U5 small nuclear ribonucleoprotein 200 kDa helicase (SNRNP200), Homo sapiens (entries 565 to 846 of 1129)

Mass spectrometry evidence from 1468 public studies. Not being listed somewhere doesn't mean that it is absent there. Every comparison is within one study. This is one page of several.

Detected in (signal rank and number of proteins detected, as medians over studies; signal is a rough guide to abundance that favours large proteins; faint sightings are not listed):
  liver endothelial cells; #1100 of 8400 (1 study)
  patient-derived glioblastoma cells; #760 of 4100 (1 study)
  heart left ventricle; #980 of 6800 (2 studies, 840 to 1100)
  epithelial cells; #640 of 2900 (1 study)
  SQ20B cells; #680 of 3200 (1 study)
  cholangiocytes; #1000 of 7500 (1 study)
  HK-2 cells; #820 of 4600 (2 studies, 620 to 1000)
  bone marrow mesenchymal progenitor cells; #710 of 3500 (1 study)
  mature monocyte-derived dendritic cells (Homo sapiens with human herpesvirus 1); #740 of 3800 (1 study)
  dental pulp stem cells; #800 of 4400 (1 study)
  frontal lobe; #660 of 3000 (1 study)
  hepatocyte-like cells; #700 of 3300 (1 study)
  lung adenocarcinoma cells; #1000 of 7100 (2 studies, 320 to 1700)
  A431 cells; #960 of 6200 (4 studies, 320 to 1500)
  blood outgrowth endothelial cells; #1100 of 8300 (1 study)
  IMR-32 cells; #690 of 3200 (1 study)
  ES-2 cells; #860 of 4800 (1 study)
  H1975 cells; #680 of 3000 (1 study)
  neutrophils; #680 of 3100 (4 studies, 350 to 1700)
  esophagus; #720 of 3400 (5 studies, 340 to 940)
  ileum; #740 of 3500 (1 study)
  bronchial epithelial cells; #750 of 3700 (3 studies, 690 to 970)
  OPM-2 cells; #1100 of 8100 (1 study)
  PL45 cells; #620 of 2500 (1 study)
  EBC-1 cells; #890 of 5000 (2 studies, 610 to 1200)
  C3A cells; #740 of 3400 (1 study)
  neuroepithelial stem cells; #720 of 3200 (1 study)
  LX-2 cells; #1100 of 7300 (2 studies, 920 to 1200)
  Huh7 xenograft tumor (Homo sapiens with Mus musculus); #840 of 4400 (1 study)
  colon organoids; #740 of 3300 (3 studies, 160 to 1100)
  SK-HEP-1 cells; #770 of 3600 (1 study)
  NIH:OVCAR-3 cells; #900 of 4900 (1 study)
  prostate; #870 of 4700 (2 studies, 680 to 1100)
  monocytes; #690 of 2900 (4 studies, 460 to 840)
  pelvis bone marrow; #960 of 5500 (1 study)
  low-grade serous ovarian carcinoma cell lines; #960 of 5500 (1 study)
  HT-1080 cells; #920 of 5000 (5 studies, 120 to 1200)
  SNU-387 cells; #1000 of 6300 (2 studies, 550 to 1500)
  patient-derived tumoroids; #1100 of 6600 (1 study)
  HaCaT cells; #650 of 2500 (9 studies, middle half 400 to 690)
  macrophages; #790 of 3600 (2 studies, 460 to 1100)
  air-liquid interface bronchial epithelial cultures (Homo sapiens with Rhinovirus C); #570 of 1900 (1 study)
  HEL cells; #970 of 5500 (1 study)
  ReN-derived astrocytes; #640 of 2300 (1 study)
  EGI-1 cells; #1000 of 5800 (1 study)
  CaOV3 cells; #940 of 5000 (1 study)
  iPSC-derived dopaminergic neurons; #1200 of 8800 (1 study)
  differentiated neurons; #760 of 3200 (1 study)
  H292 cells; #550 of 1700 (1 study)
  786-O cells; #550 of 1600 (3 studies, 340 to 620)
  OVCAR-3 cells; #1200 of 7300 (3 studies, 340 to 1200)
  bone marrow; #850 of 3800 (2 studies, 740 to 960)
  teratoma; #800 of 3400 (1 study)
  kidney tubules; #970 of 5000 (1 study)
  BJ fibroblasts; #690 of 2500 (1 study)
  QH cells; #820 of 3500 (1 study)
  cardiac fibroblasts; #690 of 2400 (1 study)
  brain; #1000 of 5700 (2 studies, 720 to 1400)
  brain organoids (Homo sapiens with Oropouche virus); #1000 of 5200 (1 study)
  3D bone model; #810 of 3300 (1 study)
  tumor-associated macrophages; #960 of 4700 (2 studies, 730 to 1200)
  tonsil; #840 of 3600 (2 studies, 620 to 1100)
  KGN cells; #900 of 4100 (3 studies, 340 to 1400)
  umbilical vein endothelial cells; #1000 of 5400 (5 studies, 370 to 1400)
  dentate gyrus; #990 of 4900 (1 study)
  pelvis; #1000 of 5400 (1 study)
  colon; #940 of 4400 (7 studies, 520 to 2600)
  liver metastasis; #1200 of 7000 (1 study)
  exocrine pancreas; #1100 of 5800 (2 studies, 980 to 1200)
  granulosa cells; #910 of 4000 (4 studies, 200 to 1100)
  induced hepatocytes; #1100 of 5900 (1 study)
  articular chondrocytes; #1200 of 7200 (1 study)
  anterior lens capsule; #1100 of 5500 (1 study)
  HEK293T cells (Homo sapiens with Human immunodeficiency virus 2); #420 of 820 (1 study)
  meninges; #820 of 3100 (1 study)
  pancreatic β-like cell spheroids; #710 of 2400 (1 study)
  choroid plexus organoids; #1200 of 6300 (1 study)
  bile duct; #1000 of 4600 (1 study)
  skeletal muscle myotubes; #860 of 3400 (2 studies, 310 to 1400)
  skin; #870 of 3400 (10 studies, middle half 730 to 1400)
  adrenal medulla; #730 of 2400 (1 study)
  CFPAC-1 cells; #700 of 2200 (2 studies, 590 to 800)
  THP-1 cells (Homo sapiens with Mycobacterium marinum); #820 of 3100 (1 study)
  SU-DIPGXIII cells; #770 of 2600 (1 study)
  bone marrow mesenchymal stromal cells; #1100 of 4800 (2 studies, 720 to 1400)
  skull bone marrow; #1000 of 4300 (1 study)
  Hs 766T cells; #750 of 2400 (2 studies, 580 to 920)
  myoblasts; #790 of 2700 (2 studies, 680 to 900)
  LN-18 cells; #730 of 2300 (1 study)
  glioblastoma tumor; #860 of 3100 (1 study)
  VL-17A cells; #1200 of 6100 (1 study)
  RT-112 cells; #800 of 2600 (2 studies, 31 to 1600)
  KURAMOCHI cells; #1100 of 5100 (1 study)
  SCC-25 cells; #900 of 3300 (1 study)
  myoblasts (Homo sapiens with Zika virus); #910 of 3300 (1 study)
  prostate tumor xenograft; #620 of 1500 (1 study)
  monocyte-derived mature dendritic cells (Homo sapiens with Human alphaherpesvirus 1); #1000 of 3900 (1 study)
  imBMEP-A cells; #960 of 3500 (1 study)
  pancreatic tumor; #1200 of 5100 (4 studies, 390 to 1300)
  HFF-1 cells (Homo sapiens with Monkeypox virus); #900 of 3000 (1 study)
  hematopoietic stem cells; #960 of 3500 (1 study)
  breast; #840 of 2600 (5 studies, 180 to 1400)
  keratinocytes; #1100 of 4100 (6 studies, 220 to 1500)
  jejunal enteroids; #1400 of 6700 (1 study)
  iPSC-derived macrophages; #1100 of 4500 (4 studies, 580 to 1800)
  cardiac organoids; #1200 of 5200 (2 studies)
  coronary artery endothelial cells; #1100 of 3900 (4 studies, 88 to 2500)
  skin fibroblasts; #1100 of 4100 (9 studies, middle half 400 to 1500)
  Purkinje cells; #990 of 3400 (1 study)
  pheochromocytoma cells; #1000 of 3600 (1 study)
  AMO-1 cells; #1100 of 3900 (2 studies, 910 to 1200)
  MUTZ-3 cells; #1100 of 4200 (1 study)
  blastocyst; #1300 of 5800 (1 study)
  dermis; #880 of 2500 (2 studies, 600 to 1200)
  DU145 cells; #1400 of 6200 (2 studies, 1300 to 1500)
  Huh-7 Lunet cells; #910 of 2700 (1 study)
  endothelial colony forming cells; #1600 of 8300 (1 study)
  skeletal muscle organoids; #540 of 920 (1 study)
  skull; #1100 of 4200 (2 studies, 1000 to 1300)
  cerebellum; #1100 of 3700 (4 studies, 330 to 1800)
  stem cell-derived islets; #1200 of 4700 (1 study)
  vertebra; #1400 of 5700 (1 study)
  epidermis; #850 of 2300 (3 studies, 610 to 1200)
  dermal fibroblasts; #1300 of 5300 (10 studies, middle half 1000 to 1700)
  colorectal adenoma; #1300 of 5200 (2 studies, 1100 to 1500)
  pancreatic ductal adenocarcinoma cells; #690 of 1400 (1 study)
  endometrium; #1100 of 4000 (1 study)
  prostate tumor orthograft (Homo sapiens with Mus musculus); #990 of 3000 (1 study)
  ovary; #1100 of 3600 (2 studies, 830 to 1400)
  HCT-15 cells; #1400 of 5900 (2 studies, 620 to 2200)
  ascending colon; #890 of 2300 (1 study)
  SK-N-BE(2)-C cells; #1300 of 4700 (1 study)
  H1944 cells; #980 of 2700 (1 study)
  BEAS-2B cells; #950 of 2500 (3 studies, 420 to 1600)
  intrahepatic cholangiocarcinoma cell lines; #980 of 2700 (1 study)
  circulating osteoprogenitor cells; #1000 of 2900 (1 study)
  adrenal gland; #1500 of 6300 (3 studies, 1000 to 1900)
  CA1 region of hippocampus; #1400 of 5300 (1 study)
  differentiated SH-SY5Y cells; #700 of 1300 (1 study)
  liver; #1300 of 4700 (19 studies, middle half 740 to 2000)
  BT40 cells; #1300 of 4600 (1 study)
  meningioma; #770 of 1600 (2 studies, 470 to 1100)
  monocyte-derived macrophages; #1200 of 3900 (10 studies, middle half 760 to 1600)
  hepatocytes; #1100 of 3500 (7 studies, 760 to 2300)
  oral squamous cell carcinoma tissue; #790 of 1700 (1 study)
  skin dermal-epidermal junction; #580 of 920 (1 study)
  gingival fibroblasts (Homo sapiens with Human alphaherpesvirus 1); #1400 of 5200 (1 study)
  epithelium overlying fibroblastic foci; #980 of 2500 (1 study)
  embryo; #670 of 1200 (1 study)
  distal colon; #780 of 1600 (1 study)
  proximal colon; #790 of 1600 (1 study)
  intestinal organoid monolayers (Homo sapiens with microbial community); #1600 of 6300 (1 study)
  HFF-1 cells; #1400 of 4700 (4 studies, 360 to 2000)
  thoracic aorta; #1700 of 6800 (1 study)
  IMR-90 cells; #1700 of 7500 (1 study)
  amniotic fluid cells; #1100 of 2700 (1 study)
  CD8+ T cell clones; #1100 of 2800 (1 study)
  breast lobules; #610 of 900 (1 study)
  bone marrow plasma cells; #1300 of 3900 (1 study)
  metastatic tumor; #940 of 2100 (1 study)
  MDA-MB-415 cells; #1300 of 4000 (1 study)
  epidermis of skin equivalent; #1300 of 3700 (1 study)
  lung airway cells; #800 of 1500 (1 study)
  gastric tumor tissue immune cells; #840 of 1600 (1 study)
  fibroblastic foci; #1100 of 2700 (1 study)
  glomerulus; #1100 of 2900 (2 studies, 1100 to 1200)
  kidney; #1300 of 3900 (5 studies, 260 to 1800)
  jejunal enterocytes; #1700 of 6200 (1 study)
  sonicate fluid; #1100 of 2700 (1 study)
  HGEK-16 gingival keratinocytes (Homo sapiens with Aggregatibacter aphrophilus with Aggregatibacter actinomycetemcomitans); #1200 of 3300 (1 study)
  lung; #1300 of 3400 (9 studies, middle half 520 to 1600)
  white matter; #1600 of 5200 (2 studies, 860 to 2300)
  skin organoid epidermis; #1800 of 7100 (1 study)
  monocyte-derived mature dendritic cells; #1400 of 3900 (1 study)
  intracellular in epithelial cells (Pseudomonas aeruginosa with Homo sapiens); #1400 of 4200 (1 study)
  colon goblet cells; #1800 of 6800 (1 study)
  monocyte-derived dendritic cells; #1000 of 2100 (1 study)
  mature monocyte-derived dendritic cells (Homo sapiens with human herpesvirus 2); #1400 of 3800 (1 study)
  terminal ileum; #870 of 1500 (1 study)
  microglia; #1900 of 7200 (1 study)
  jejunal mucosa; #1800 of 6400 (1 study)
  Huh7 cells (Homo sapiens with Dengue virus); #970 of 1800 (1 study)
  coronary artery smooth muscle cells; #1400 of 3600 (2 studies, 1200 to 1600)
  AML blasts; #1700 of 5800 (2 studies, 160 to 3300)
  HGEK-16 gingival keratinocytes; #1300 of 3100 (1 study)
  HGEK-16 gingival keratinocytes (Homo sapiens with Aggregatibacter actinomycetemcomitans); #1300 of 3300 (1 study)
  visceral adipose tissue; #1100 of 2500 (1 study)
  brown adipocytes; #1300 of 3100 (1 study)
  aortic smooth muscle cells; #1700 of 5300 (1 study)
  monocyte-derived mature dendritic cells (Homo sapiens with Human alphaherpesvirus 2); #1500 of 3900 (1 study)
  olfactory mucosa; #1400 of 3300 (1 study)
  iPSC-derived skeletal muscle cells; #810 of 1200 (1 study)
  carotid atherosclerotic plaque; #1600 of 4400 (1 study)
  esophageal epithelium; #1200 of 2500 (1 study)
  muscle-tendon tissue; #1300 of 3000 (1 study)
  placenta; #1100 of 2100 (2 studies, 660 to 1500)
  lung alveoli; #1000 of 1700 (1 study)
  mitral valve; #1300 of 3000 (1 study)
  glomeruli; #1500 of 3800 (2 studies, 1100 to 2000)
  HGEK-16 gingival keratinocytes (Homo sapiens with Aggregatibacter aphrophilus); #1400 of 3300 (1 study)
  olfactory neuroepithelial cells; #1300 of 2900 (1 study)
  myotubes; #1300 of 2500 (3 studies, 770 to 1600)
  gastric tumor tissue; #980 of 1500 (1 study)
  high-grade glioma; #1500 of 3500 (2 studies, 970 to 2100)
  HMEC-1 cells; #1500 of 3300 (1 study)
  MDA-MB-436 cells; #1100 of 1600 (1 study)
  colon submucosa/wall; #1400 of 3000 (1 study)
  HepaRG cells; #1200 of 2200 (1 study)
  WI-38 cells; #1300 of 2500 (1 study)
  HCC1937 cells; #1700 of 4100 (1 study)
  Huh7 cells (Homo sapiens with Poliovirus); #1100 of 1800 (1 study)
  urinary bladder; #1800 of 4600 (1 study)
  cardiac microtissue; #1500 of 3300 (1 study)
  olfactory bulb; #1500 of 3000 (2 studies)
  mature monocyte-derived dendritic cells; #1700 of 3800 (1 study)
  adipocytes; #1700 of 3700 (2 studies, 700 to 2600)
  left ventricle; #2100 of 5600 (4 studies, 1900 to 2700)
  skeletal muscle fibers; #1400 of 2400 (3 studies, 700 to 2100)
  gingival crevicular fluid (Homo sapiens with microbial community); #1400 of 2500 (1 study)
  iPSC-derived midbrain dopaminergic neurons; #2400 of 6800 (2 studies, 2000 to 2700)
  Huh7 cells (Homo sapiens with Zika virus); #1200 of 1800 (1 study)
  left atrium; #2100 of 5300 (1 study)
  hepatocyte spheroids; #1600 of 3200 (3 studies, 1500 to 1700)
  pancreatic tumor stroma; #1300 of 1900 (1 study)
  cerebral cortex; #2200 of 5500 (4 studies, 1800 to 3000)
  right atrium; #2200 of 5200 (2 studies, 2100 to 2200)
  premotor cortex; #1800 of 3700 (1 study)
  cultured adipocytes; #2300 of 6000 (1 study)
  MKN45 cells; #1500 of 2400 (1 study)
  primary hepatocytes; #2300 of 5400 (2 studies, 1900 to 2600)
  heart; #2000 of 4200 (3 studies, 940 to 2500)
  HFE145 cells; #1500 of 2400 (1 study)
  PANC-1 and stellate cell co-culture; #1500 of 2200 (1 study)
  middle temporal gyrus; #1800 of 3200 (1 study)
  entorhinal cortex; #2200 of 4800 (1 study)
  carotid artery; #1500 of 2200 (1 study)
  sensorimotor cortex; #1800 of 3200 (1 study)
  skeletal muscle; #2100 of 4200 (3 studies, 2000 to 2700)
  brainstem; #2100 of 4000 (1 study)
  bronchoalveolar lavage fluid; #2300 of 4600 (1 study)
  alveolar type 2 epithelial cells; #1700 of 2600 (1 study)
  parietal cortex; #2100 of 3700 (1 study)
  cytotrophoblast progenitor cells; #1900 of 2900 (1 study)
  myocardium; #2700 of 6000 (1 study)
  substantia nigra; #2600 of 5200 (1 study)
  femoral artery; #2200 of 3600 (1 study)
  tear fluid; #2100 of 3200 (2 studies, 1900 to 2200)
  temporal cortex; #2500 of 4800 (2 studies, 2300 to 2700)
  frontal cortex; #2600 of 5100 (2 studies, 2100 to 3100)
  pancreatic cancer cell lines; #2200 of 3500 (1 study)
  hippocampus; #2600 of 4800 (3 studies, 1300 to 2800)
  soleus muscle; #2600 of 4700 (2 studies, 2200 to 3000)
  stratum corneum; #2300 of 3500 (1 study)
  sperm; #3200 of 6300 (2 studies, 2700 to 3600)
  interventricular septum; #3000 of 5400 (1 study)
  2-cell embryo; #3500 of 6100 (1 study)
  occipital artery; #2900 of 4200 (1 study)
  germinal vesicle oocytes; #3900 of 6000 (1 study)
  mammary xenograft tumor (Homo sapiens with Mus musculus); #4900 of 8300 (1 study)

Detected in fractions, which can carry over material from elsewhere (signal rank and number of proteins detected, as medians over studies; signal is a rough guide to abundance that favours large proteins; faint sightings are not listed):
  RPE1 cells, chromatin; #7 of 4600 (1 study)
  HL-60 cells, nucleus; #5 of 1300 (1 study)
  fibroblasts, nucleus (Homo sapiens with Murine respirovirus); #20 of 6600 (1 study)
  fibroblasts, nucleus; #21 of 6600 (1 study)
  HEK293 cells, chromatin; #20 of 4500 (1 study)
  Huh7 cells, nucleus; #20 of 4200 (1 study)
  HAP1 cells, nucleus; #21 of 2400 (1 study)
  primary NK cells, extracellular vesicles; #22 of 1700 (1 study)
  KBM-7 cells, chromatin; #36 of 3200 (1 study)
  HCT116 cells, nucleus; #38 of 3100 (4 studies, 8 to 110)
  HEK293T cells, FUS droplets; #36 of 2400 (1 study)
  DiFi cells, extracellular nanoparticles; #28 of 1300 (1 study)
  pancreatic cancer cell lines, nucleus; #46 of 2800 (1 study)
  PNT2 cells, membranes; #52 of 3000 (1 study)
  K562 cells, NP-40-soluble fraction; #75 of 5400 (1 study)
  PC-3 cells, membranes; #71 of 4600 (1 study)
  HEK293 cells, Sarkosyl-soluble fraction; #68 of 3300 (1 study)
  Jurkat cells, nucleus; #56 of 1900 (1 study)
  HEK293T cells, microsomes; #100 of 6400 (1 study)
  metastatic melanoma tissue, extracellular vesicles; #110 of 6000 (1 study)
  HEK293F cells, nucleus; #100 of 5100 (1 study)
  MIHA cells, extracellular vesicles; #62 of 1800 (1 study)
  REH cells, nucleus; #56 of 1400 (1 study)